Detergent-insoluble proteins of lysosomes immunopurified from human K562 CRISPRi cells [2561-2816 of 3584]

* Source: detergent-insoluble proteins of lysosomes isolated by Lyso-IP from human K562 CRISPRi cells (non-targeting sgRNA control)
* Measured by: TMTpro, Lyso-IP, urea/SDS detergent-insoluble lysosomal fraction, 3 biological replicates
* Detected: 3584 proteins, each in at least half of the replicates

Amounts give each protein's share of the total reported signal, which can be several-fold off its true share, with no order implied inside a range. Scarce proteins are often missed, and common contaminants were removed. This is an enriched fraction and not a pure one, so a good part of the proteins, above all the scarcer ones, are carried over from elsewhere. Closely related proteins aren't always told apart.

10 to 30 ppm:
{"Gene name": "AASDHPPT", "Protein name": "L-aminoadipate-semialdehyde dehydrogenase-phosphopantetheinyl transferase"}
{"Gene name": "ABHD5", "Protein name": "1-acylglycerol-3-phosphate O-acyltransferase ABHD5"}
{"Gene name": "ACIN1", "Protein name": "Apoptotic chromatin condensation inducer in the nucleus"}
{"Gene name": "ACO1", "Protein name": "Cytoplasmic aconitate hydratase"}
{"Gene name": "ACTN3", "Protein name": "Alpha-actinin-3"}
{"Gene name": "ADAM9", "Protein name": "Disintegrin and metalloproteinase domain-containing protein 9"}
{"Gene name": "ADD3", "Protein name": "Gamma-adducin"}
{"Gene name": "AGPAT5", "Protein name": "1-acyl-sn-glycerol-3-phosphate acyltransferase epsilon"}
{"Gene name": "AGTRAP", "Protein name": "Type-1 angiotensin II receptor-associated protein"}
{"Gene name": "AKAP1", "Protein name": "A-kinase anchor protein 1, mitochondrial"}
{"Gene name": "ALDH5A1", "Protein name": "Succinate-semialdehyde dehydrogenase, mitochondrial"}
{"Gene name": "ANKHD1", "Protein name": "Ankyrin repeat and KH domain-containing protein 1"}
{"Gene name": "ANKRD13A", "Protein name": "Ankyrin repeat domain-containing protein 13A"}
{"Gene name": "ANKRD46", "Protein name": "Ankyrin repeat domain-containing protein 46"}
{"Gene name": "ANLN", "Protein name": "Anillin"}
{"Gene name": "ANO10", "Protein name": "Anoctamin-10"}
{"Gene name": "AP3M1", "Protein name": "AP-3 complex subunit mu-1"}
{"Gene name": "ARAP1", "Protein name": "Arf-GAP with Rho-GAP domain, ANK repeat and PH domain-containing protein 1"}
{"Gene name": "ARID3A", "Protein name": "AT-rich interactive domain-containing protein 3A"}
{"Gene name": "ARIH2", "Protein name": "E3 ubiquitin-protein ligase ARIH2"}
{"Gene name": "ARRDC4", "Protein name": "Arrestin domain-containing protein 4"}
{"Gene name": "ATG16L1", "Protein name": "Autophagy-related protein 16-1"}
{"Gene name": "ATP1B2", "Protein name": "Sodium/potassium-transporting ATPase subunit beta-2"}
{"Gene name": "ATP6V1G1", "Protein name": "V-type proton ATPase subunit G 1"}
{"Gene name": "ATP7B", "Protein name": "Copper-transporting ATPase 2"}
{"Gene name": "ATRN", "Protein name": "Attractin"}
{"Gene name": "B2M", "Protein name": "Beta-2-microglobulin"}
{"Gene name": "BCAT1", "Protein name": "Branched-chain-amino-acid aminotransferase, cytosolic"}
{"Gene name": "BCAT2", "Protein name": "Branched-chain-amino-acid aminotransferase, mitochondrial"}
{"Gene name": "BLOC1S5", "Protein name": "Biogenesis of lysosome-related organelles complex 1 subunit 5"}
{"Gene name": "BNIP3", "Protein name": "BCL2/adenovirus E1B 19 kDa protein-interacting protein 3"}
{"Gene name": "BPNT1", "Protein name": "3'(2'),5'-bisphosphate nucleotidase 1"}
{"Gene name": "BUD23", "Protein name": "18S rRNA (guanine-N(7))-methyltransferase"}
{"Gene name": "CAMLG", "Protein name": "Guided entry of tail-anchored proteins factor CAMLG"}
{"Gene name": "CBX5", "Protein name": "Chromobox protein homolog 5"}
{"Gene name": "CCAR2", "Protein name": "Cell cycle and apoptosis regulator protein 2"}
{"Gene name": "CCDC50", "Protein name": "Coiled-coil domain-containing protein 50"}
{"Gene name": "CCNB2", "Protein name": "G2/mitotic-specific cyclin-B2"}
{"Gene name": "CD320", "Protein name": "CD320 antigen"}
{"Gene name": "CDK2", "Protein name": "Cyclin-dependent kinase 2"}
{"Gene name": "CDK5RAP2", "Protein name": "CDK5 regulatory subunit-associated protein 2"}
{"Gene name": "CDS2", "Protein name": "Phosphatidate cytidylyltransferase 2"}
{"Gene name": "CENPF", "Protein name": "Centromere protein F"}
{"Gene name": "CENPH", "Protein name": "Centromere protein H"}
{"Gene name": "CFAP100", "Protein name": "Cilia- and flagella-associated protein 100"}
{"Gene name": "CHAF1A", "Protein name": "Chromatin assembly factor 1 subunit A"}
{"Gene name": "CHD1", "Protein name": "Chromodomain-helicase-DNA-binding protein 1"}
{"Gene name": "CHMP1A", "Protein name": "Charged multivesicular body protein 1a"}
{"Gene name": "CLCN6", "Protein name": "H(+)/Cl(-) exchange transporter 6"}
{"Gene name": "CLN3", "Protein name": "Battenin"}
{"Gene name": "CLNS1A", "Protein name": "Methylosome subunit pICln"}
{"Gene name": "CNBP", "Protein name": "CCHC-type zinc finger nucleic acid binding protein"}
{"Gene name": "COG6", "Protein name": "Conserved oligomeric Golgi complex subunit 6"}
{"Gene name": "COX6B1", "Protein name": "Cytochrome c oxidase subunit 6B1"}
{"Gene name": "CPNE1", "Protein name": "Copine-1"}
{"Gene name": "CPSF3", "Protein name": "Cleavage and polyadenylation specificity factor subunit 3"}
{"Gene name": "CPSF4", "Protein name": "Cleavage and polyadenylation specificity factor subunit 4"}
{"Gene name": "CRBN", "Protein name": "Protein cereblon"}
{"Gene name": "CSPP1", "Protein name": "Centrosome and spindle pole-associated protein 1"}
{"Gene name": "CSTF2T", "Protein name": "Cleavage stimulation factor subunit 2 tau variant"}
{"Gene name": "CTDSP2", "Protein name": "Carboxy-terminal domain RNA polymerase II polypeptide A small phosphatase 2"}
{"Gene name": "CUL1", "Protein name": "Cullin-1"}
{"Gene name": "CWC25", "Protein name": "Pre-mRNA-splicing factor CWC25 homolog"}
{"Gene name": "DAXX", "Protein name": "Death domain-associated protein 6"}
{"Gene name": "DDHD2", "Protein name": "Triacylglycerol hydrolase DDHD2"}
{"Gene name": "DDX24", "Protein name": "ATP-dependent RNA helicase DDX24"}
{"Gene name": "DDX49", "Protein name": "Probable ATP-dependent RNA helicase DDX49"}
{"Gene name": "DDX52", "Protein name": "Probable ATP-dependent RNA helicase DDX52"}
{"Gene name": "DEF8", "Protein name": "Differentially expressed in FDCP 8 homolog"}
{"Gene name": "DEGS1", "Protein name": "Sphingolipid delta(4)-desaturase DES1"}
{"Gene name": "DERL2", "Protein name": "Derlin-2"}
{"Gene name": "DNAJC5", "Protein name": "DnaJ homolog subfamily C member 5"}
{"Gene name": "DNPEP", "Protein name": "Aspartyl aminopeptidase"}
{"Gene name": "DUT", "Protein name": "Deoxyuridine 5'-triphosphate nucleotidohydrolase, mitochondrial"}
{"Gene name": "ECE1", "Protein name": "Endothelin-converting enzyme 1"}
{"Gene name": "EHD4", "Protein name": "EH domain-containing protein 4"}
{"Gene name": "EIF3J", "Protein name": "Eukaryotic translation initiation factor 3 subunit J"}
{"Gene name": "ELMO1", "Protein name": "Engulfment and cell motility protein 1"}
{"Gene name": "ELMOD2", "Protein name": "ELMO domain-containing protein 2"}
{"Gene name": "ELOA", "Protein name": "Elongin-A"}
{"Gene name": "ELOVL5", "Protein name": "Very long chain fatty acid elongase 5"}
{"Gene name": "EPHX1", "Protein name": "Epoxide hydrolase 1"}
{"Gene name": "ERCC2", "Protein name": "General transcription and DNA repair factor IIH helicase subunit XPD"}
{"Gene name": "ERGIC3", "Protein name": "Endoplasmic reticulum-Golgi intermediate compartment protein 3"}
{"Gene name": "ETFDH", "Protein name": "Electron transfer flavoprotein-ubiquinone oxidoreductase, mitochondrial"}
{"Gene name": "EXOC3L2", "Protein name": "Exocyst complex component 3-like protein 2"}
{"Gene name": "EXTL3", "Protein name": "Exostosin-like 3"}
{"Gene name": "F2R", "Protein name": "Proteinase-activated receptor 1"}
{"Gene name": "FUBP1", "Protein name": "Far upstream element-binding protein 1"}
{"Gene name": "FUT8", "Protein name": "Alpha-(1,6)-fucosyltransferase"}
{"Gene name": "GADD45GIP1", "Protein name": "Large ribosomal subunit protein mL64"}
{"Gene name": "GALNT11", "Protein name": "Polypeptide N-acetylgalactosaminyltransferase 11"}
{"Gene name": "GALNT12", "Protein name": "Polypeptide N-acetylgalactosaminyltransferase 12"}
{"Gene name": "GAN", "Protein name": "Gigaxonin"}
{"Gene name": "GCDH", "Protein name": "Glutaryl-CoA dehydrogenase, mitochondrial"}
{"Gene name": "GGA2", "Protein name": "ADP-ribosylation factor-binding protein GGA2"}
{"Gene name": "GGA3", "Protein name": "ADP-ribosylation factor-binding protein GGA3"}
{"Gene name": "GINM1", "Protein name": "Glycoprotein integral membrane protein 1"}
{"Gene name": "GLE1", "Protein name": "mRNA export factor GLE1"}
{"Gene name": "GRK2", "Protein name": "Beta-adrenergic receptor kinase 1"}
{"Gene name": "GSN", "Protein name": "Gelsolin"}
{"Gene name": "GTF2H3", "Protein name": "General transcription factor IIH subunit 3"}
{"Gene name": "GTF2H4", "Protein name": "General transcription factor IIH subunit 4"}
{"Gene name": "HIP1", "Protein name": "Huntingtin-interacting protein 1"}
{"Gene name": "HMGA1", "Protein name": "High mobility group protein HMG-I/HMG-Y"}
{"Gene name": "HMGN4", "Protein name": "High mobility group nucleosome-binding domain-containing protein 4"}
{"Gene name": "HOMER3", "Protein name": "Homer protein homolog 3"}
{"Gene name": "HSPA13", "Protein name": "Heat shock 70 kDa protein 13"}
{"Gene name": "IGFBP4", "Protein name": "Insulin-like growth factor-binding protein 4"}
{"Gene name": "IKBKB", "Protein name": "Inhibitor of nuclear factor kappa-B kinase subunit beta"}
{"Gene name": "IKBKG", "Protein name": "NF-kappa-B essential modulator"}
{"Gene name": "INPP5K", "Protein name": "Inositol polyphosphate 5-phosphatase K"}
{"Gene name": "IP6K1", "Protein name": "Inositol hexakisphosphate kinase 1"}
{"Gene name": "ISOC1", "Protein name": "Isochorismatase domain-containing protein 1"}
{"Gene name": "ITFG1", "Protein name": "T-cell immunomodulatory protein"}
{"Gene name": "ITGB5", "Protein name": "Integrin beta-5"}
{"Gene name": "JAG2", "Protein name": "Protein jagged-2"}
{"Gene name": "KHNYN", "Protein name": "Protein KHNYN"}
{"Gene name": "KIFC1", "Protein name": "Kinesin-like protein KIFC1"}
{"Gene name": "KLHL20", "Protein name": "Kelch-like protein 20"}
{"Gene name": "KPNA6", "Protein name": "Importin subunit alpha-7"}
{"Gene name": "LANCL1", "Protein name": "Glutathione S-transferase LANCL1"}
{"Gene name": "LMBRD2", "Protein name": "G-protein coupled receptor-associated protein LMBRD2"}
{"Gene name": "LPL", "Protein name": "Lipoprotein lipase"}
{"Gene name": "LRRC40", "Protein name": "Leucine-rich repeat-containing protein 40"}
{"Gene name": "LSM4", "Protein name": "U6 snRNA-associated Sm-like protein LSm4"}
{"Gene name": "LYSMD3", "Protein name": "LysM and putative peptidoglycan-binding domain-containing protein 3"}
{"Gene name": "MACROH2A1", "Protein name": "Core histone macro-H2A.1"}
{"Gene name": "MAGED2", "Protein name": "Melanoma-associated antigen D2"}
{"Gene name": "MAP1B", "Protein name": "Microtubule-associated protein 1B"}
{"Gene name": "MBD4", "Protein name": "Methyl-CpG-binding domain protein 4"}
{"Gene name": "MCCC2", "Protein name": "Methylcrotonoyl-CoA carboxylase beta chain, mitochondrial"}
{"Gene name": "MCOLN1", "Protein name": "Mucolipin-1"}
{"Gene name": "MEAF6", "Protein name": "Chromatin modification-related protein MEAF6"}
{"Gene name": "MFSD1", "Protein name": "Lysosomal dipeptide transporter MFSD1"}
{"Gene name": "MOSPD2", "Protein name": "Motile sperm domain-containing protein 2"}
{"Gene name": "MOV10", "Protein name": "Helicase MOV-10"}
{"Gene name": "MRPL2", "Protein name": "Large ribosomal subunit protein uL2m"}
{"Gene name": "MRPL22", "Protein name": "Large ribosomal subunit protein uL22m"}
{"Gene name": "MRPL42", "Protein name": "Large ribosomal subunit protein mL42"}
{"Gene name": "MSMO1", "Protein name": "Methylsterol monooxygenase 1"}
{"Gene name": "MT-ND2", "Protein name": "NADH-ubiquinone oxidoreductase chain 2"}
{"Gene name": "MYCBP", "Protein name": "c-Myc-binding protein"}
{"Gene name": "MYO9B", "Protein name": "Unconventional myosin-IXb"}
{"Gene name": "NCAPG", "Protein name": "Condensin complex subunit 3"}
{"Gene name": "NDUFA5", "Protein name": "NADH dehydrogenase [ubiquinone] 1 alpha subcomplex subunit 5"}
{"Gene name": "NEK9", "Protein name": "Serine/threonine-protein kinase Nek9"}
{"Gene name": "NQO1", "Protein name": "NAD(P)H dehydrogenase [quinone] 1"}
{"Gene name": "NRAS", "Protein name": "GTPase NRas"}
{"Gene name": "NSUN4", "Protein name": "5-cytosine rRNA methyltransferase NSUN4"}
{"Gene name": "NUDT3", "Protein name": "Diphosphoinositol polyphosphate phosphohydrolase 1"}
{"Gene name": "OCIAD1", "Protein name": "OCIA domain-containing protein 1"}
{"Gene name": "OFD1", "Protein name": "Centriole and centriolar satellite protein OFD1"}
{"Gene name": "ORAI1", "Protein name": "Calcium release-activated calcium channel protein 1"}
{"Gene name": "OXA1L", "Protein name": "Mitochondrial inner membrane protein OXA1L"}
{"Gene name": "PANK4", "Protein name": "4'-phosphopantetheine phosphatase"}
{"Gene name": "PCBP3", "Protein name": "Poly(rC)-binding protein 3"}
{"Gene name": "PDCD11", "Protein name": "Protein RRP5 homolog"}
{"Gene name": "PDS5B", "Protein name": "Sister chromatid cohesion protein PDS5 homolog B"}
{"Gene name": "PFDN4", "Protein name": "Prefoldin subunit 4"}
{"Gene name": "PIP4K2C", "Protein name": "Phosphatidylinositol 5-phosphate 4-kinase type-2 gamma"}
{"Gene name": "PIPSL", "Protein name": "Putative PIP5K1A and PSMD4-like protein"}
{"Gene name": "PITPNA", "Protein name": "Phosphatidylinositol transfer protein alpha isoform"}
{"Gene name": "PLEKHA5", "Protein name": "Pleckstrin homology domain-containing family A member 5"}
{"Gene name": "PLEKHF2", "Protein name": "Pleckstrin homology domain-containing family F member 2"}
{"Gene name": "PLOD1", "Protein name": "Procollagen-lysine,2-oxoglutarate 5-dioxygenase 1"}
{"Gene name": "POGLUT2", "Protein name": "Protein O-glucosyltransferase 2"}
{"Gene name": "PPFIA1", "Protein name": "Liprin-alpha-1"}
{"Gene name": "PPM1B", "Protein name": "Protein phosphatase 1B"}
{"Gene name": "PPP1R7", "Protein name": "Protein phosphatase 1 regulatory subunit 7"}
{"Gene name": "PPP5C", "Protein name": "Serine/threonine-protein phosphatase 5"}
{"Gene name": "PRF1", "Protein name": "Perforin-1"}
{"Gene name": "PRKCI", "Protein name": "Protein kinase C iota type"}
{"Gene name": "PSMA3", "Protein name": "Proteasome subunit alpha type-3"}
{"Gene name": "PTBP1", "Protein name": "Polypyrimidine tract-binding protein 1"}
{"Gene name": "PTPA", "Protein name": "Serine/threonine-protein phosphatase 2A activator"}
{"Gene name": "PTRH1", "Protein name": "Peptidyl-tRNA hydrolase"}
{"Gene name": "RAB11A", "Protein name": "Ras-related protein Rab-11A"}
{"Gene name": "RAC1", "Protein name": "Ras-related C3 botulinum toxin substrate 1"}
{"Gene name": "RAD23B", "Protein name": "UV excision repair protein RAD23 homolog B"}
{"Gene name": "RALBP1", "Protein name": "RalA-binding protein 1"}
{"Gene name": "RBM23", "Protein name": "Probable RNA-binding protein 23"}
{"Gene name": "RECQL4", "Protein name": "ATP-dependent DNA helicase Q4"}
{"Gene name": "RINT1", "Protein name": "RAD50-interacting protein 1"}
{"Gene name": "RMDN3", "Protein name": "Regulator of microtubule dynamics protein 3"}
{"Gene name": "RNF138", "Protein name": "E3 ubiquitin-protein ligase RNF138"}
{"Gene name": "RPA2", "Protein name": "Replication protein A 32 kDa subunit"}
{"Gene name": "RPA3", "Protein name": "Replication protein A 14 kDa subunit"}
{"Gene name": "RPL35", "Protein name": "Large ribosomal subunit protein uL29"}
{"Gene name": "RRAGB", "Protein name": "Ras-related GTP-binding protein B"}
{"Gene name": "SAGE1", "Protein name": "Sarcoma antigen 1"}
{"Gene name": "SARS2", "Protein name": "Serine--tRNA ligase, mitochondrial"}
{"Gene name": "SCAP", "Protein name": "Sterol regulatory element-binding protein cleavage-activating protein"}
{"Gene name": "SCCPDH", "Protein name": "Saccharopine dehydrogenase-like oxidoreductase"}
{"Gene name": "SELENBP1", "Protein name": "Methanethiol oxidase"}
{"Gene name": "SF3B1", "Protein name": "Splicing factor 3B subunit 1"}
{"Gene name": "SH2D3A", "Protein name": "SH2 domain-containing protein 3A"}
{"Gene name": "SIL1", "Protein name": "Nucleotide exchange factor SIL1"}
{"Gene name": "SLC25A21", "Protein name": "Mitochondrial 2-oxodicarboxylate carrier"}
{"Gene name": "SLC26A6", "Protein name": "Solute carrier family 26 member 6"}
{"Gene name": "SLC30A6", "Protein name": "Zinc transporter 6"}
{"Gene name": "SLC39A7", "Protein name": "Zinc transporter SLC39A7"}
{"Gene name": "SLC4A7", "Protein name": "Sodium bicarbonate cotransporter 3"}
{"Gene name": "SLC52A2", "Protein name": "Solute carrier family 52, riboflavin transporter, member 2"}
{"Gene name": "SLC5A3", "Protein name": "Sodium/myo-inositol cotransporter"}
{"Gene name": "SLC5A6", "Protein name": "Sodium-dependent multivitamin transporter"}
{"Gene name": "SLC66A1", "Protein name": "Lysosomal amino acid transporter 1 homolog"}
{"Gene name": "SMARCA1", "Protein name": "SWI/SNF-related matrix-associated actin-dependent regulator of chromatin subfamily A member 1"}
{"Gene name": "SMARCA4", "Protein name": "SWI/SNF-related matrix-associated actin-dependent regulator of chromatin subfamily A member 4"}
{"Gene name": "SNRPA", "Protein name": "U1 small nuclear ribonucleoprotein A"}
{"Gene name": "SNRPA1", "Protein name": "U2 small nuclear ribonucleoprotein A'"}
{"Gene name": "SNRPB2", "Protein name": "U2 small nuclear ribonucleoprotein B''"}
{"Gene name": "SNX17", "Protein name": "Sorting nexin-17"}
{"Gene name": "SPCS3", "Protein name": "Signal peptidase complex subunit 3"}
{"Gene name": "SPPL2B", "Protein name": "Signal peptide peptidase-like 2B"}
{"Gene name": "SPPL3", "Protein name": "Signal peptide peptidase-like 3"}
{"Gene name": "STK24", "Protein name": "Serine/threonine-protein kinase 24"}
{"Gene name": "STX17", "Protein name": "Syntaxin-17"}
{"Gene name": "STX2", "Protein name": "Syntaxin-2"}
{"Gene name": "SURF6", "Protein name": "Surfeit locus protein 6"}
{"Gene name": "SYCP1", "Protein name": "Synaptonemal complex protein 1"}
{"Gene name": "TACC1", "Protein name": "Transforming acidic coiled-coil-containing protein 1"}
{"Gene name": "TENT2", "Protein name": "Poly(A) RNA polymerase GLD2"}
{"Gene name": "TGFB1", "Protein name": "Transforming growth factor beta-1 proprotein"}
{"Gene name": "THOP1", "Protein name": "Thimet oligopeptidase"}
{"Gene name": "THYN1", "Protein name": "Thymocyte nuclear protein 1"}
{"Gene name": "TIMM13", "Protein name": "Mitochondrial import inner membrane translocase subunit Tim13"}
{"Gene name": "TIMP1", "Protein name": "Metalloproteinase inhibitor 1"}
{"Gene name": "TMEM209", "Protein name": "Transmembrane protein 209"}
{"Gene name": "TMEM268", "Protein name": "Transmembrane protein 268"}
{"Gene name": "TMEM33", "Protein name": "Transmembrane protein 33"}
{"Gene name": "TNFSF9", "Protein name": "Tumor necrosis factor ligand superfamily member 9"}
{"Gene name": "TOR1AIP2", "Protein name": "Torsin-1A-interacting protein 2"}
{"Gene name": "TPST2", "Protein name": "Protein-tyrosine sulfotransferase 2"}
{"Gene name": "TSR3", "Protein name": "18S rRNA aminocarboxypropyltransferase"}
{"Gene name": "TUBAL3", "Protein name": "Tubulin alpha chain-like 3"}
{"Gene name": "TXNDC12", "Protein name": "Thioredoxin domain-containing protein 12"}
{"Gene name": "UBR2", "Protein name": "E3 ubiquitin-protein ligase UBR2"}
{"Gene name": "UFM1", "Protein name": "Ubiquitin-fold modifier 1"}
{"Gene name": "UNC119B", "Protein name": "Protein unc-119 homolog B"}
{"Gene name": "UQCC2", "Protein name": "Ubiquinol-cytochrome c reductase complex assembly factor 2"}
{"Gene name": "UROD", "Protein name": "Uroporphyrinogen decarboxylase"}
{"Gene name": "USP10", "Protein name": "Ubiquitin carboxyl-terminal hydrolase 10"}
{"Gene name": "UTP11", "Protein name": "Probable U3 small nucleolar RNA-associated protein 11"}
{"Gene name": "UTP18", "Protein name": "U3 small nucleolar RNA-associated protein 18 homolog"}
{"Gene name": "VANGL2", "Protein name": "Vang-like protein 2"}
{"Gene name": "VPS25", "Protein name": "Vacuolar protein-sorting-associated protein 25"}
{"Gene name": "VPS26C", "Protein name": "Vacuolar protein sorting-associated protein 26C"}
{"Gene name": "WDR20", "Protein name": "WD repeat-containing protein 20"}
{"Gene name": "WDR24", "Protein name": "GATOR2 complex protein WDR24"}
{"Gene name": "WRAP53", "Protein name": "Telomerase Cajal body protein 1"}
{"Gene name": "YIPF6", "Protein name": "Protein YIPF6"}
{"Gene name": "ZDHHC2", "Protein name": "Palmitoyltransferase ZDHHC2"}
{"Gene name": "ZNF598", "Protein name": "E3 ubiquitin-protein ligase ZNF598"}
{"Gene name": "ZNHIT6", "Protein name": "Box C/D snoRNA protein 1"}
{"Gene name": "ZNRD2", "Protein name": "Protein ZNRD2"}